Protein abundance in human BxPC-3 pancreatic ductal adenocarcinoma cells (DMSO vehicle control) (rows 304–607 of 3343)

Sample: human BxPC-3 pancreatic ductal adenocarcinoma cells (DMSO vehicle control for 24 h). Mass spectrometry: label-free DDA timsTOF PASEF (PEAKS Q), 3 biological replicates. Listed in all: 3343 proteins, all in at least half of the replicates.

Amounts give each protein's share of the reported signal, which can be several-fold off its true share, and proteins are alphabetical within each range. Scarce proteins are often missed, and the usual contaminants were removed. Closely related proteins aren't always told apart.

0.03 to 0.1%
ACAA2 – 3-ketoacyl-CoA thiolase, mitochondrial
ACACA – Acetyl-CoA carboxylase 1
ACAT2 – Acetyl-CoA acetyltransferase, cytosolic
ACIN1 – Apoptotic chromatin condensation inducer in the nucleus
ACO1 – Cytoplasmic aconitate hydratase
ACOT7 – Cytosolic acyl coenzyme A thioester hydrolase
ACSS2 – Acetyl-coenzyme A synthetase, cytoplasmic
AGPS – Alkyldihydroxyacetonephosphate synthase, peroxisomal
AHNAK2 – Protein AHNAK2
AIMP1 – Aminoacyl tRNA synthase complex-interacting multifunctional protein 1
AKR1B1 – Aldo-keto reductase family 1 member B1
ALDH18A1 – Delta-1-pyrroline-5-carboxylate synthase
ANP32A – Acidic leucine-rich nuclear phosphoprotein 32 family member A
API5 – Apoptosis inhibitor 5
ARCN1 – Coatomer subunit delta
ARHGAP1 – Rho GTPase-activating protein 1
ARHGDIB – Rho GDP-dissociation inhibitor 2
ARPC1B – Actin-related protein 2/3 complex subunit 1B
ATIC – Bifunctional purine biosynthesis protein ATIC
ATL3 – Atlastin-3
BAG3 – BAG family molecular chaperone regulator 3
BRIX1 – Ribosome biogenesis protein BRX1 homolog
BTF3 – Transcription factor BTF3
BZW1 – eIF5-mimic protein 2
CACYBP – Calcyclin-binding protein
CALU – Calumenin
CAPRIN1 – Caprin-1
CAST – Calpastatin
CAVIN1 – Caveolae-associated protein 1
CBX3 – Chromobox protein homolog 3
CBX5 – Chromobox protein homolog 5
CCDC47 – PAT complex subunit CCDC47
CCT7 – T-complex protein 1 subunit eta
CLIC4 – Chloride intracellular channel protein 4
COMT – Catechol O-methyltransferase
CPNE1 – Copine-1
CRABP2 – Cellular retinoic acid-binding protein 2
CRIP1 – Cysteine-rich protein 1
CS – Citrate synthase, mitochondrial
CSNK2A1 – Casein kinase II subunit alpha
CSRP1 – Cysteine and glycine-rich protein 1
CTSD – Cathepsin D
CUL4A – Cullin-4A
CYB5R3 – NADH-cytochrome b5 reductase 3
DARS1 – Aspartate--tRNA ligase, cytoplasmic
DDX1 – ATP-dependent RNA helicase DDX1
DDX17 – Probable ATP-dependent RNA helicase DDX17
DDX6 – Probable ATP-dependent RNA helicase DDX6
DHRS9 – Dehydrogenase/reductase SDR family member 9
DKC1 – H/ACA ribonucleoprotein complex subunit DKC1
DNAJA1 – DnaJ homolog subfamily A member 1
DNAJB1 – DnaJ homolog subfamily B member 1
DPP3 – Dipeptidyl peptidase 3
DYNC1I2 – Cytoplasmic dynein 1 intermediate chain 2
DYNC1LI2 – Cytoplasmic dynein 1 light intermediate chain 2
EEF1B2 – Elongation factor 1-beta
EIF2S1 – Eukaryotic translation initiation factor 2 subunit 1
EIF2S3 – Eukaryotic translation initiation factor 2 subunit 3
EIF3B – Eukaryotic translation initiation factor 3 subunit B
EIF3C – Eukaryotic translation initiation factor 3 subunit C
EIF3D – Eukaryotic translation initiation factor 3 subunit D
EIF3F – Eukaryotic translation initiation factor 3 subunit F
EIF3H – Eukaryotic translation initiation factor 3 subunit H
EIF3I – Eukaryotic translation initiation factor 3 subunit I
EIF4A3 – Eukaryotic initiation factor 4A-III
EIF5 – Eukaryotic translation initiation factor 5
EIF6 – Eukaryotic translation initiation factor 6
EMD – Emerin
ERP44 – Endoplasmic reticulum resident protein 44
ESYT1 – Extended synaptotagmin-1
ETFA – Electron transfer flavoprotein subunit alpha, mitochondrial
FAM120A – Constitutive coactivator of PPAR-gamma-like protein 1
FARSA – Phenylalanine--tRNA ligase alpha subunit
FDPS – Farnesyl pyrophosphate synthase
FERMT3 – Fermitin family homolog 3
FH – Fumarate hydratase, mitochondrial
FHL2 – Four and a half LIM domains protein 2
FKBP3 – Peptidyl-prolyl cis-trans isomerase FKBP3
FUS – RNA-binding protein FUS
GALNT3 – Polypeptide N-acetylgalactosaminyltransferase 3
GART – Trifunctional purine biosynthetic protein adenosine-3
GBE1 – 1,4-alpha-glucan-branching enzyme
GET3 – ATPase GET3
GIPC1 – PDZ domain-containing protein GIPC1
GLUD1 – Glutamate dehydrogenase 1, mitochondrial
GPD2 – Glycerol-3-phosphate dehydrogenase, mitochondrial
GSN – Gelsolin
GSTK1 – Glutathione S-transferase kappa 1
GTF2I – General transcription factor II-I
H2AZ1 – Histone H2A.Z
HADHA – Trifunctional enzyme subunit alpha, mitochondrial
HCLS1 – Hematopoietic lineage cell-specific protein
HDLBP – Vigilin
HINT1 – Adenosine 5'-monophosphoramidase HINT1
HK1 – Hexokinase-1
HMGA1 – High mobility group protein HMG-I/HMG-Y
HMGB3 – High mobility group protein B3
HMGCS1 – Hydroxymethylglutaryl-CoA synthase, cytoplasmic
HMOX2 – Heme oxygenase 2
HNRNPA0 – Heterogeneous nuclear ribonucleoprotein A0
HNRNPAB – Heterogeneous nuclear ribonucleoprotein A/B
HNRNPDL – Heterogeneous nuclear ribonucleoprotein D-like
HNRNPH3 – Heterogeneous nuclear ribonucleoprotein H3
HNRNPUL1 – Heterogeneous nuclear ribonucleoprotein U-like protein 1
HPRT1 – Hypoxanthine-guanine phosphoribosyltransferase
HSD17B4 – Peroxisomal multifunctional enzyme type 2
HSPE1 – 10 kDa heat shock protein, mitochondrial
HUWE1 – E3 ubiquitin-protein ligase HUWE1
HYOU1 – Hypoxia up-regulated protein 1
IARS2 – Isoleucine--tRNA ligase, mitochondrial
IDH3A – Isocitrate dehydrogenase [NAD] subunit alpha, mitochondrial
ILVBL – 2-hydroxyacyl-CoA lyase 2
IMPDH1 – Inosine-5'-monophosphate dehydrogenase 1
IPO4 – Importin-4
IPO5 – Importin-5
ITGA6 – Integrin alpha-6
LAD1 – Ladinin-1
LARS1 – Leucine--tRNA ligase, cytoplasmic
LETM1 – Mitochondrial proton/calcium exchanger protein
LIMA1 – LIM domain and actin-binding protein 1
LMAN1 – Protein ERGIC-53
LMNB2 – Lamin-B2
LRRC47 – Leucine-rich repeat-containing protein 47
MACROH2A1 – Core histone macro-H2A.1
MARCKS – Myristoylated alanine-rich C-kinase substrate
MARS1 – Methionine--tRNA ligase, cytoplasmic
MCM4 – DNA replication licensing factor MCM4
MCM6 – DNA replication licensing factor MCM6
MCTS1 – Malignant T-cell-amplified sequence 1
MDH1 – Malate dehydrogenase, cytoplasmic
MEAK7 – MTOR-associated protein MEAK7
METAP1 – Methionine aminopeptidase 1
MKI67 – Proliferation marker protein Ki-67
MTHFD1 – C-1-tetrahydrofolate synthase, cytoplasmic
MTPN – Myotrophin
MVP – Major vault protein
MYL12A – Myosin regulatory light chain 12A
MYO1B – Unconventional myosin-Ib
MYO1D – Unconventional myosin-Id
MYO6 – Unconventional myosin-VI
NACA – Nascent polypeptide-associated complex subunit alpha, muscle-specific form
NAP1L1 – Nucleosome assembly protein 1-like 1
NARS1 – Asparagine--tRNA ligase, cytoplasmic
NCBP1 – Nuclear cap-binding protein subunit 1
NCKAP1 – Nck-associated protein 1
NEDD8 – Ubiquitin-like protein NEDD8
NNT – NAD(P) transhydrogenase, mitochondrial
NOP58 – Nucleolar protein 58
NSFL1C – NSFL1 cofactor p47
NSUN2 – RNA cytosine C(5)-methyltransferase NSUN2
NUCB1 – Nucleobindin-1
NUDC – Nuclear migration protein nudC
NUTF2 – Nuclear transport factor 2
OCIAD2 – OCIA domain-containing protein 2
PABPC4 – Polyadenylate-binding protein 4
PAFAH1B3 – Platelet-activating factor acetylhydrolase IB subunit alpha1
PAICS – Bifunctional phosphoribosylaminoimidazole carboxylase/phosphoribosylaminoimidazole succinocarboxamide synthetase
PAIP1 – Polyadenylate-binding protein-interacting protein 1
PDCD6IP – Programmed cell death 6-interacting protein
PDIA6 – Protein disulfide-isomerase A6
PEG10 – Retrotransposon-derived protein PEG10
PFAS – Phosphoribosylformylglycinamidine synthase
PFKL – ATP-dependent 6-phosphofructokinase, liver type
PGM1 – Phosphoglucomutase-1
PGM2 – Phosphopentomutase
PIP4K2C – Phosphatidylinositol 5-phosphate 4-kinase type-2 gamma
PITPNB – Phosphatidylinositol transfer protein beta isoform
PLOD3 – Multifunctional procollagen lysine hydroxylase and glycosyltransferase LH3
PML – Protein PML
POR – NADPH--cytochrome P450 reductase
PRDX3 – Thioredoxin-dependent peroxide reductase, mitochondrial
PREP – Prolyl endopeptidase
PRKAR1A – cAMP-dependent protein kinase type I-alpha regulatory subunit
PRMT1 – Protein arginine N-methyltransferase 1
PRPF8 – Pre-mRNA-processing-splicing factor 8
PSAT1 – Phosphoserine aminotransferase
PSMA1 – Proteasome subunit alpha type-1
PSMA6 – Proteasome subunit alpha type-6
PSMA7 – Proteasome subunit alpha type-7
PSMB1 – Proteasome subunit beta type-1
PSMB2 – Proteasome subunit beta type-2
PSMB7 – Proteasome subunit beta type-7
PSMC1 – 26S proteasome regulatory subunit 4
PSMC2 – 26S proteasome regulatory subunit 7
PSMC3 – 26S proteasome regulatory subunit 6A
PSMC4 – 26S proteasome regulatory subunit 6B
PSMC5 – 26S proteasome regulatory subunit 8
PSMC6 – 26S proteasome regulatory subunit 10B
PSMD1 – 26S proteasome non-ATPase regulatory subunit 1
PSMD11 – 26S proteasome non-ATPase regulatory subunit 11
PSMD13 – 26S proteasome non-ATPase regulatory subunit 13
PSMD14 – 26S proteasome non-ATPase regulatory subunit 14
PSMD3 – 26S proteasome non-ATPase regulatory subunit 3
PSME1 – Proteasome activator complex subunit 1
PTBP3 – Polypyrimidine tract-binding protein 3
PTMS – Parathymosin
PTPN1 – Tyrosine-protein phosphatase non-receptor type 1
RAB14 – Ras-related protein Rab-14
RAB7A – Ras-related protein Rab-7a
RAD50 – DNA repair protein RAD50
RANBP1 – Ran-specific GTPase-activating protein
RARS1 – Arginine--tRNA ligase, cytoplasmic
RBBP7 – Histone-binding protein RBBP7
RBM39 – RNA-binding protein 39
RBMX – RNA-binding motif protein, X chromosome
RCC1 – Regulator of chromosome condensation
RCN1 – Reticulocalbin-1
RNPEP – Aminopeptidase B
RO60 – RNA-binding protein RO60
RPL10 – Large ribosomal subunit protein uL16
RPL13 – Large ribosomal subunit protein eL13
RPL19 – Large ribosomal subunit protein eL19
RPL21 – Large ribosomal subunit protein eL21
RPL23 – Large ribosomal subunit protein uL14
RPL23A – Large ribosomal subunit protein uL23
RPL28 – Large ribosomal subunit protein eL28
RPL30 – Large ribosomal subunit protein eL30
RPL35 – Large ribosomal subunit protein uL29
RPL36 – Large ribosomal subunit protein eL36
RPL37A – Large ribosomal subunit protein eL43
RPN2 – Dolichyl-diphosphooligosaccharide--protein glycosyltransferase subunit 2
RPP30 – Ribonuclease P protein subunit p30
RPS10 – Small ribosomal subunit protein eS10
RPS14 – Small ribosomal subunit protein uS11
RPS16 – Small ribosomal subunit protein uS9
RPS18 – Small ribosomal subunit protein uS13
RPS19 – Small ribosomal subunit protein eS19
RPS20 – Small ribosomal subunit protein uS10
RPS21 – Small ribosomal subunit protein eS21
RPS27 – Small ribosomal subunit protein eS27
RPS27A – Ubiquitin-ribosomal protein eS31 fusion protein
RPS3 – Small ribosomal subunit protein uS3
RPS5 – Small ribosomal subunit protein uS7
RPS7 – Small ribosomal subunit protein eS7
RPS9 – Small ribosomal subunit protein uS4
RPSA – Small ribosomal subunit protein uS2
RSL1D1 – Ribosomal L1 domain-containing protein 1
RUVBL1 – RuvB-like 1
RUVBL2 – RuvB-like 2
SBDS – Ribosome maturation protein SBDS
SCFD1 – Sec1 family domain-containing protein 1
SEC11A – Signal peptidase complex catalytic subunit SEC11A
SEC23A – Protein transport protein Sec23A
SEC31A – Protein transport protein Sec31A
SEC61A1 – Protein transport protein Sec61 subunit alpha isoform 1
SEPTIN2 – Septin-2
SEPTIN9 – Septin-9
SERPINB6 – Serpin B6
SF1 – Splicing factor 1
SF3A1 – Splicing factor 3A subunit 1
SF3B2 – Splicing factor 3B subunit 2
SF3B3 – Splicing factor 3B subunit 3
SH3BGRL3 – SH3 domain-binding glutamic acid-rich-like protein 3
SLC25A1 – Tricarboxylate transport protein, mitochondrial
SLC25A5 – ADP/ATP translocase 2
SLC2A1 – Solute carrier family 2, facilitated glucose transporter member 1
SLC7A5 – Large neutral amino acids transporter small subunit 1
SLIRP – SRA stem-loop-interacting RNA-binding protein, mitochondrial
SMC1A – Structural maintenance of chromosomes protein 1A
SMC2 – Structural maintenance of chromosomes protein 2
SMC3 – Structural maintenance of chromosomes protein 3
SMC4 – Structural maintenance of chromosomes protein 4
SORD – Sorbitol dehydrogenase
SQOR – Sulfide:quinone oxidoreductase, mitochondrial
SRRT – Serrate RNA effector molecule homolog
SRSF3 – Serine/arginine-rich splicing factor 3
SRSF7 – Serine/arginine-rich splicing factor 7
ST13 – Hsc70-interacting protein
STIP1 – Stress-induced-phosphoprotein 1
STMN1 – Stathmin
STRAP – Serine-threonine kinase receptor-associated protein
SUPT16H – FACT complex subunit SPT16
TALDO1 – Transaldolase
TARDBP – TAR DNA-binding protein 43
TBCA – Tubulin-specific chaperone A
THRAP3 – Thyroid hormone receptor-associated protein 3
TMCO1 – Calcium load-activated calcium channel
TMED10 – Transmembrane emp24 domain-containing protein 10
TOP1 – DNA topoisomerase 1
TPT1 – Translationally-controlled tumor protein
TRAP1 – Heat shock protein 75 kDa, mitochondrial
TRIM25 – E3 ubiquitin/ISG15 ligase TRIM25
TRIM28 – Transcription intermediary factor 1-beta
TRIM29 – Tripartite motif-containing protein 29
TTLL12 – Tubulin--tyrosine ligase-like protein 12
TUBB – Tubulin beta chain
TXNDC17 – Thioredoxin domain-containing protein 17
UBAP2L – Ubiquitin-associated protein 2-like
UBE2I – SUMO-conjugating enzyme UBC9
UCHL3 – Ubiquitin carboxyl-terminal hydrolase isozyme L3
UGDH – UDP-glucose 6-dehydrogenase
UNC13D – Protein unc-13 homolog D
UPF1 – Regulator of nonsense transcripts 1
UQCRC1 – Cytochrome b-c1 complex subunit 1, mitochondrial
USP5 – Ubiquitin carboxyl-terminal hydrolase 5
UTP14A – U3 small nucleolar RNA-associated protein 14 homolog A
VAPA – Vesicle-associated membrane protein-associated protein A
VAPB – Vesicle-associated membrane protein-associated protein B/C
VASP – Vasodilator-stimulated phosphoprotein
VDAC1 – Non-selective voltage-gated ion channel VDAC1
XPO1 – Exportin-1
XPOT – Exportin-T
YARS1 – Tyrosine--tRNA ligase, cytoplasmic
YBX1 – Y-box-binding protein 1